**Mus musculus RIKEN cDNA 9330159F19 gene (9330159F19Rik)**

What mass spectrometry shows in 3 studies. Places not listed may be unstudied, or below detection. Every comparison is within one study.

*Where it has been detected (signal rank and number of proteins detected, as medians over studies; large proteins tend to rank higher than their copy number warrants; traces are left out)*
- gonadal adipose tissue; no. 3800 of 6400 (1 study)
- subcutaneous white adipose tissue; no. 4100 of 6100 (1 study)
- lung; no. 5500 of 9700 (1 study)

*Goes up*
- whole lung of C57BL/6 mice | old (24 months) vs young (3 months) | quantified only in old (n=4)

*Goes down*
- lung tissue of mice | bleomycin-induced fibrosis at day 28 vs healthy day 0 | 2.6-fold (n=4)